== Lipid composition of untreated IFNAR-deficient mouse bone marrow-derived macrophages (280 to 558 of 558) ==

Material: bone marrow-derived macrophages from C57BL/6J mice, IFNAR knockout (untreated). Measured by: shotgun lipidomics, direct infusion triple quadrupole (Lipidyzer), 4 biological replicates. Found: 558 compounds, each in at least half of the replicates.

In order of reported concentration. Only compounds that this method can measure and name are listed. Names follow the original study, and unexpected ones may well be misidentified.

280. PE 18:0/18:3
281. TG 20:1_34:1
282. TG 16:0_33:1
283. PE 17:0/22:6 [found in 3 of 4]
284. PE 18:2/20:3
285. Hex2Cer 24:1
286. TG 16:1_34:1
287. TG 18:1_35:1
288. PC 14:0/22:5 [found in 2 of 4]
289. Cer 18:1;O2/18:0
290. DG 18:0_18:2
291. DG 18:1_18:2
292. PE 16:0/20:5
293. LPE 20:4
294. DG 18:1_22:4
295. PC 16:0/14:1 [found in 3 of 4]
296. TG 16:0_38:2
297. DG 14:0_18:1
298. DG 18:1_20:1
299. Cer 18:1;O2/22:1
300. PE 18:0/22:2
301. TG 16:0_32:1
302. TG 16:0_34:2
303. TG 18:1_38:3
304. DG 18:1_20:2
305. DG 16:0_20:3
306. TG 18:0_32:1
307. DG 16:0_20:4
308. PE O-18:0/20:5
309. TG 16:1_36:1
310. PC 14:0/20:1 [found in 2 of 4]
311. TG 18:0_38:3
312. PE 14:0/20:4
313. LPE 16:1
314. PE O-18:0/18:0
315. TG 16:0_33:0
316. TG 18:0_34:2
317. TG 18:1_33:0
318. LPC 20:4
319. TG 18:0_38:2
320. FA 18:4
321. TG 18:0_38:4
322. Cer 18:0;O2/22:0
323. CE 17:0
324. PE O-16:0/22:2
325. TG 20:1_34:0
326. TG 20:4_36:1
327. TG 20:1_36:2
328. TG 20:1_36:1
329. TG 20:3_36:1
330. LPE 20:3
331. LPC 20:3
332. DG 16:1_18:0
333. DG 14:0_16:0
334. TG 16:1_36:2
335. DG 16:0_18:2
336. LPC 18:2
337. TG 16:1_34:0
338. PE O-16:0/18:0
339. PE 18:1/22:1
340. TG 18:0_36:0
341. CE 20:5
342. TG 16:0_38:3
343. TG 18:1_38:4
344. TG 16:0_38:1
345. TG 18:1_36:3
346. DG 20:0_20:0
347. PE 18:2/18:2
348. CE 15:0
349. TG 18:2_35:2
350. Cer 18:1;O2/20:0
351. TG 18:0_33:1
352. PE 18:2/22:4 [found in 3 of 4]
353. TG 18:0_36:3
354. CE 22:1
355. PE 18:1/22:2 [found in 3 of 4]
356. CE 20:0
357. PE 18:0/14:0
358. TG 16:0_35:0
359. PE 16:0/14:0
360. TG 20:3_34:0
361. TG 22:4_36:2
362. PE O-18:0/22:1
363. TG 22:6_36:1
364. PE 18:1/18:3
365. TG 20:2_34:1
366. TG 20:4_36:0
367. TG 18:0_38:5
368. TG 22:5_36:1
369. PE 17:0/16:1 [found in 2 of 4]
370. TG 20:4_34:0
371. TG 22:6_34:1
372. CE 24:0
373. TG 20:1_32:0
374. TG 20:3_34:1
375. LPC 17:0 [found in 3 of 4]
376. TG 16:0_36:7
377. TG 18:1_40:5
378. PE 18:2/20:1
379. TG 18:1_30:0
380. TG 18:1_31:0
381. DG 16:0_22:5
382. TG 18:0_33:0
383. PE 14:0/16:1
384. TG 18:0_35:1
385. TG 18:1_38:5
386. HexCer with a 26:1 acyl chain
387. TG 14:0_34:1
388. TG 16:1_32:0
389. TG 16:0_38:4
390. TG 16:0_36:3
391. TG 22:5_34:1
392. TG 16:0_37:2
393. TG 17:0_34:1
394. TG 20:2_36:1
395. Cer 18:0;O2/18:1 [found in 3 of 4]
396. TG 18:0_40:6
397. TG 22:6_34:0
398. TG 22:5_34:0
399. PE O-18:0/22:2 [found in 3 of 4]
400. DG 18:1_22:6
401. TG 18:1_37:2
402. LPE 18:2
403. CE 22:2
404. DG 16:0_22:6
405. DG 18:1_22:5
406. TG 18:2_34:1
407. TG 20:3_36:2
408. TG 16:0_31:0
409. DG 18:0_22:6
410. TG 16:0_40:5
411. TG 18:2_36:1
412. TG 16:0_30:0
413. TG 18:1_40:4
414. TG 16:0_37:1
415. TG 18:1_40:6
416. LPE 20:1
417. PC 18:1/14:1 [found in 2 of 4]
418. TG 14:0_36:1
419. TG 20:4_34:1
420. TG 16:0_40:6
421. LPE 20:2
422. TG 20:2_34:0
423. LPE 17:0
424. TG 16:1_36:0
425. TG 16:0_38:5
426. TG 22:6_36:2
427. TG 20:4_36:2
428. TG 18:1_35:0
429. TG 20:2_36:2
430. TG 18:0_30:0
431. TG 14:0_36:2
432. TG 22:6_33:1
433. CE 18:3
434. CE 22:0
435. TG 14:0_34:0
436. TG 16:0_40:4
437. HexCer with a 26:0 acyl chain [found in 3 of 4]
438. TG 22:5_36:2
439. TG 18:1_37:1
440. TG 18:1_38:0
441. TG 18:2_34:0
442. TG 12:0_24:0
443. PE 18:2/20:2 [found in 2 of 4]
444. TG 18:2_36:2
445. TG 18:0_31:0
446. TG 20:0_34:1
447. TG 18:1_40:1
448. TG 18:1_40:2
449. TG 16:1_34:2
450. TG 15:0_34:1
451. TG 16:1_32:1
452. TG 18:0_36:4
453. TG 18:1_37:4
454. TG 20:3_32:0
455. TG 20:1_32:1
456. TG 22:5_32:0
457. TG 16:1_33:1
458. LPC 20:1 [found in 2 of 4]
459. TG 20:2_32:0
460. TG 22:4_34:1
461. DG 16:1_16:1 [found in 3 of 4]
462. TG 17:0_36:2
463. TG 16:0_37:3
464. TG 22:6_32:0
465. TG 16:1_38:2
466. TG 20:5_36:2
467. TG 17:0_34:0
468. TG 14:0_32:0
469. TG 17:0_36:1
470. PE 18:0/14:1 [found in 2 of 4]
471. TG 16:1_35:1
472. PE 16:0/22:1 [found in 2 of 4]
473. TG 17:0_32:0
474. TG 18:1_37:3
475. TG 16:0_40:3
476. TG 16:0_40:2
477. TG 20:1_34:2
478. TG 22:4_34:0
479. Cer 18:1;O2/26:1 [found in 3 of 4]
480. LPE 15:0
481. TG 16:0_38:0
482. TG 15:0_36:1
483. TG 16:0_40:1
484. TG 18:1_36:4
485. TG 15:0_36:2
486. TG 16:1_33:0
487. TG 18:2_32:0
488. TG 20:0_36:2
489. Cer 18:1;O2/18:1
490. TG 18:1_31:1
491. Cer 18:1;O2/14:0
492. TG 16:0_40:7
493. TG 20:4_32:0
494. TG 18:0_38:6
495. TG 16:0_37:4 [found in 3 of 4]
496. TG 16:0_33:2
497. TG 18:1_38:6
498. TG 18:1_32:2
499. TG 18:1_40:7
500. TG 15:0_40:7 [found in 3 of 4]
501. TG 16:0_38:6
502. TG 20:4_38:4
503. TG 20:4_36:4
504. TG 14:0_36:0 [found in 3 of 4]
505. TG 18:0_40:7
506. TG 20:4_38:3
507. TG 14:0_35:1
508. TG 16:1_38:3 [found in 3 of 4]
509. TG 20:4_38:2
510. TG 16:0_31:1
511. TG 15:0_34:0
512. TG 14:0_33:1
513. TG 22:4_32:0
514. TG 18:2_36:0 [found in 3 of 4]
515. TG 16:0_36:4
516. TG 16:1_35:2
517. TG 16:0_37:0 [found in 3 of 4]
518. TG 20:0_32:0
519. TG 18:1_34:3
520. TG 14:0_38:2 [found in 3 of 4]
521. TG 20:4_33:1
522. TG 16:0_39:1
523. TG 15:0_32:0
524. TG 14:1_36:1 [found in 3 of 4]
525. TG 20:1_36:3 [found in 3 of 4]
526. TG 22:6_32:1 [found in 3 of 4]
527. TG 20:2_32:1 [found in 3 of 4]
528. TG 17:0_32:1
529. TG 18:1_30:1
530. TG 17:0_30:0
531. TG 14:0_32:1
532. TG 16:0_32:2 [found in 3 of 4]
533. TG 14:0_34:2
534. TG 16:1_36:3 [found in 3 of 4]
535. TG 18:2_38:2
536. TG 20:1_30:0
537. TG 22:6_34:2 [found in 3 of 4]
538. TG 18:1_37:0 [found in 3 of 4]
539. TG 16:1_30:0 [found in 3 of 4]
540. TG 16:1_31:0 [found in 3 of 4]
541. TG 18:1_38:7 [found in 2 of 4]
542. TG 17:0_34:2 [found in 2 of 4]
543. TG 22:5_32:1 [found in 2 of 4]
544. TG 14:0_35:2 [found in 2 of 4]
545. TG 16:1_38:4 [found in 2 of 4]
546. TG 16:0_40:8 [found in 2 of 4]
547. TG 12:0_26:0 [found in 2 of 4]
548. TG 14:0_33:0 [found in 2 of 4]
549. TG 16:1_36:7 [found in 2 of 4]
550. TG 16:0_30:1 [found in 2 of 4]
551. TG 16:0_34:3 [found in 2 of 4]
552. TG 18:0_34:3 [found in 2 of 4]
553. TG 12:0_36:2 [found in 2 of 4]
554. TG 16:0_29:0 [found in 2 of 4]
555. TG 18:2_34:2 [found in 2 of 4]
556. TG 20:3_36:3 [found in 2 of 4]
557. TG 18:2_32:1 [found in 2 of 4]
558. TG 22:5_34:2 [found in 2 of 4]